== Mus musculus Deaminated glutathione amidase (Nit1) (entries 1 to 160 of 320) ==

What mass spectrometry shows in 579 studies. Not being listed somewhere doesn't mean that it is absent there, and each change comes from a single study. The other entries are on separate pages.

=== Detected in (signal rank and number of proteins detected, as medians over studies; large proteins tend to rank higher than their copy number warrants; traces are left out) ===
cecal contents (microbial community with Mus musculus): no. 340 of 1800 (1 study)
sperm: no. 550 of 4200 (3 studies, 540 to 850)
kidney cortex: no. 380 of 1700 (1 study)
kidney tubules: no. 810 of 6100 (2 studies, 750 to 870)
kidney: no. 770 of 4600 (29 studies, middle half 500 to 1000)
liver: no. 790 of 4500 (94 studies, middle half 640 to 970)
adipose tissue: no. 980 of 6500 (1 study)
pancreas: no. 1100 of 7400 (2 studies, 360 to 1900)
MIN6 cells: no. 970 of 5600 (2 studies, 240 to 1700)
hepatocytes: no. 860 of 3900 (5 studies, 270 to 1900)
glomeruli: no. 1400 of 9700 (1 study)
kidney glomerulus: no. 1300 of 8800 (1 study)
epididymal white adipose tissue: no. 970 of 4800 (5 studies, 710 to 3100)
reprogrammed hepatocytes: no. 900 of 3800 (1 study)
distal colon: no. 1300 of 6000 (1 study)
lens fiber cells: no. 790 of 2300 (1 study)
Hepa 1-6 cells: no. 1500 of 7800 (1 study)
orthotopic ovarian tumor: no. 510 of 930 (1 study)
aorta: no. 1100 of 4400 (3 studies, 620 to 1300)
proximal colon: no. 1300 of 5900 (1 study)
thoracic aorta: no. 1500 of 7900 (1 study)
rectus femoris muscle: no. 900 of 2700 (1 study)
intestine: no. 1400 of 6000 (4 studies, 800 to 2700)
nucleus accumbens: no. 1300 of 5400 (1 study)
primary hepatocytes: no. 1200 of 4900 (2 studies, 710 to 1800)
brown adipose tissue: no. 1200 of 4300 (11 studies, middle half 1100 to 1500)
subcutaneous adipose tissue: no. 1500 of 6200 (2 studies, 1100 to 1900)
gonadal white adipocytes: no. 1700 of 7600 (1 study)
right ventricle: no. 1300 of 4800 (4 studies, 1000 to 1400)
intestinal epithelial cells: no. 1600 of 7300 (1 study)
ventral tegmental area: no. 1100 of 3200 (1 study)
cecum: no. 1300 of 4200 (1 study)
left ventricle: no. 1400 of 4700 (6 studies, 1000 to 1600)
spinal cord: no. 1500 of 5400 (2 studies, 1100 to 1900)
ileum: no. 1600 of 6100 (1 study)
heart left ventricle: no. 1300 of 4200 (3 studies, 670 to 2600)
pancreatic islets: no. 1600 of 5900 (5 studies, 1300 to 2100)
spleen T cells: no. 1200 of 3300 (1 study)
primary myoblasts: no. 1600 of 6000 (1 study)
visceral adipose tissue: no. 1700 of 6300 (2 studies, 1400 to 2000)
lung tumor: no. 1600 of 5500 (1 study)
cultured microglia: no. 1800 of 7000 (1 study)
large intestine: no. 1900 of 7300 (1 study)
microglia: no. 1700 of 5600 (8 studies, middle half 1500 to 1800)
BV-2 cells: no. 1700 of 6200 (3 studies, 1500 to 3600)
gonadal adipose tissue: no. 1800 of 6400 (1 study)
peripheral nerve: no. 1200 of 2900 (1 study)
pericytes: no. 1600 of 5000 (1 study)
cortical thymic epithelial cells: no. 1200 of 2900 (1 study)
hypothalamus: no. 1800 of 6200 (6 studies, 930 to 2900)
subcutaneous white adipose tissue: no. 1800 of 6100 (3 studies, 1100 to 2600)
medial prefrontal cortex: no. 1100 of 2400 (1 study)
stomach: no. 2000 of 7700 (3 studies, 1300 to 2100)
cerebellum: no. 1700 of 5700 (8 studies, middle half 1700 to 2900)
cortex: no. 1500 of 4200 (1 study)
lung fibroblasts: no. 2000 of 7100 (1 study)
type II pneumocytes: no. 940 of 1600 (1 study)
Paneth cells: no. 1600 of 4600 (1 study)
colon (Mus musculus with Citrobacter rodentium): no. 1600 of 4700 (1 study)
corpus callosum: no. 1700 of 5100 (2 studies, 1600 to 1700)
activated splenocytes: no. 1700 of 5000 (1 study)
heart: no. 1500 of 3900 (29 studies, middle half 1100 to 1800)
IMG microglial cells: no. 2100 of 7700 (2 studies, 1700 to 2500)
testis: no. 1800 of 5500 (8 studies, middle half 1400 to 2500)
striatum: no. 1800 of 5700 (7 studies, 1600 to 2800)
gastric epithelial cells: no. 1600 of 4400 (1 study)
gastrocnemius muscle: no. 1300 of 3100 (6 studies, 960 to 3300)
embryo head: no. 2100 of 7400 (1 study)
Paneth cells (Mus musculus with Salmonella enterica): no. 1600 of 4600 (1 study)
jejunum: no. 1800 of 5400 (3 studies, 1700 to 2500)
alveolar type 2 cells: no. 1500 of 3700 (1 study)
cardiomyocytes: no. 1900 of 5800 (2 studies, 1700 to 2100)
cancer-associated fibroblasts: no. 1800 of 5500 (1 study)
thymus: no. 2200 of 7800 (3 studies, 1100 to 2500)
iKras PDAC cells: no. 1800 of 5100 (1 study)
midbrain: no. 1800 of 5100 (1 study)
thalamus: no. 2400 of 8800 (1 study)
muscle: no. 1500 of 3500 (2 studies, 1300 to 1700)
somites: no. 2200 of 7500 (1 study)
activated B cells: no. 2300 of 7800 (2 studies, 1300 to 3300)
lung: no. 2000 of 5700 (19 studies, middle half 1500 to 2300)
activated CD4+ T cells: no. 1800 of 4600 (2 studies, 1400 to 2100)
small intestine: no. 2000 of 6000 (2 studies, 2000 to 2100)
B16 cells: no. 2000 of 5600 (1 study)
nucleus pulposus: no. 1700 of 4300 (1 study)
anterior presomitic mesoderm: no. 2300 of 7500 (1 study)
round spermatids: no. 2100 of 6100 (2 studies, 2000 to 2200)
left atrium: no. 1900 of 5300 (2 studies, 1400 to 2500)
immortalized macrophages: no. 1900 of 4900 (1 study)
pancreatic epithelial cells: no. 2000 of 5400 (1 study)
heart infarct border zone: no. 1500 of 2900 (1 study)
posterior presomitic mesoderm: no. 2300 of 7400 (1 study)
colon: no. 1700 of 3900 (9 studies, middle half 1500 to 2000)
mIMCD-3 cells: no. 1900 of 5100 (2 studies, 1700 to 2200)
glomerulus: no. 1800 of 4200 (5 studies, 990 to 2500)
naive CD4+ T cells: no. 1700 of 3800 (3 studies, 1300 to 1900)
sublingual gland: no. 1700 of 3900 (1 study)
primary neurons: no. 2600 of 9200 (1 study)
neocortex: no. 2000 of 5100 (1 study)
brain: no. 2100 of 5700 (36 studies, middle half 1700 to 2700)
T cells: no. 2200 of 6100 (3 studies, 1800 to 3200)
ovary: no. 2300 of 6900 (2 studies, 1700 to 2900)
reticulocytes: no. 1200 of 2000 (1 study)
right atrium: no. 2100 of 5500 (2 studies, 1400 to 2800)
prostate: no. 1600 of 3100 (2 studies)
C2C12 myotubes: no. 1700 of 3700 (4 studies, 1200 to 2400)
gastruloids: no. 2100 of 5500 (1 study)
pancreatic cancer organoids: no. 2000 of 5100 (1 study)
tibialis anterior muscle: no. 1400 of 2300 (2 studies, 990 to 1800)
cerebral cortex: no. 2200 of 5800 (10 studies, middle half 1900 to 2400)
submandibular gland: no. 1800 of 3900 (1 study)
diaphragm: no. 2300 of 6100 (1 study)
skeletal muscle: no. 1800 of 3700 (11 studies, middle half 1500 to 2300)
C2C12 cells: no. 2300 of 6100 (2 studies, 1200 to 3300)
E0771 cells: no. 2200 of 6000 (1 study)
soleus muscle: no. 2000 of 4800 (5 studies, 950 to 3200)
olfactory bulb: no. 2000 of 4800 (2 studies, 1400 to 2700)
colon epithelial cells: no. 2200 of 5800 (4 studies, 1900 to 2300)
Y1 cells: no. 1700 of 3400 (1 study)
astrocytes: no. 2400 of 6800 (2 studies, 1800 to 3100)
lens: no. 1600 of 3100 (2 studies, 1400 to 1900)
MutuDC cells: no. 2400 of 6400 (1 study)
circle of Willis: no. 1900 of 4000 (1 study)
intestinal organoids: no. 2200 of 5300 (2 studies, 2000 to 2400)
B16-F10 cells: no. 2600 of 7400 (1 study)
spermatogonia: no. 2600 of 7300 (1 study)
hippocampus: no. 2100 of 4500 (34 studies, middle half 1700 to 2600)
skin fibroblasts: no. 2300 of 5400 (1 study)
morula: no. 1800 of 3300 (1 study)
spleen: no. 2500 of 6600 (11 studies, middle half 1900 to 3300)
cardiac outflow tract: no. 2400 of 6200 (1 study)
blood myeloid cells: no. 2400 of 6000 (1 study)
spleen B cells: no. 2400 of 5900 (2 studies, 2200 to 2600)
liver-recruited macrophages: no. 2100 of 4600 (1 study)
peritoneal macrophages: no. 2600 of 6800 (1 study)
podocytes: no. 2300 of 5500 (2 studies, 2200 to 2500)
splenic red pulp macrophages: no. 2500 of 6400 (1 study)
B cells: no. 2600 of 6800 (2 studies, 2200 to 3100)
embryonic cerebral cortex: no. 2500 of 6200 (2 studies, 2000 to 3100)
BMA3.1A7 cells: no. 2400 of 5500 (1 study)
lung adenocarcinoma cells: no. 2400 of 5500 (1 study)
brain endothelial cells: no. 2100 of 4300 (5 studies, 1900 to 2900)
CD4+ T cells: no. 2800 of 7100 (7 studies, 1200 to 3300)
small cell lung cancer cells: no. 2500 of 5700 (1 study)
hippocampal neurons: no. 2900 of 7300 (2 studies, 2000 to 3700)
bone marrow-derived macrophages: no. 2500 of 5600 (8 studies, middle half 2000 to 3200)
liver sinusoidal endothelial cells: no. 2700 of 6500 (1 study)
hepatoma cells: no. 3200 of 8600 (1 study)
saliva: no. 1800 of 2700 (1 study)
aortic root: no. 1700 of 2400 (1 study)
retinal progenitor cells: no. 2400 of 4700 (1 study)
lung neutrophils: no. 2200 of 4200 (1 study)
cortico-hippocampal neurons: no. 2100 of 3800 (1 study)
cortical cultures: no. 2300 of 4200 (1 study)
AML12 cells: no. 2700 of 5800 (2 studies, 1100 to 4300)
cortical cultures (Mus musculus with Human alphaherpesvirus 1): no. 2300 of 4100 (1 study)
colon epithelium (Mus musculus with Citrobacter rodentium): no. 2800 of 6300 (1 study)
quadriceps muscle: no. 2300 of 4200 (2 studies, 1100 to 3500)
retina: no. 2600 of 5400 (6 studies, 2100 to 2900)
embryonic stem cells: no. 2800 of 6200 (10 studies, middle half 2200 to 3400)